Solanum lycopersicum (S)-2-hydroxy-acid oxidase (A0A3Q7IAC1)

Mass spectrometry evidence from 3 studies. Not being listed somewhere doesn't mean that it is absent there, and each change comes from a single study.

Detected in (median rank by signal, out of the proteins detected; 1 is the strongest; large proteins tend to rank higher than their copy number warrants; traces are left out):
• leaf  rank 45 of 2100 (1 study)

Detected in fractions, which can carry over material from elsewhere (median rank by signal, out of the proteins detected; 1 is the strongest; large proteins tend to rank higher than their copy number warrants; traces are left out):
• leaf, apoplast  rank 95 of 520 (1 study)
• phloem exudate  rank 370 of 1900 (1 study)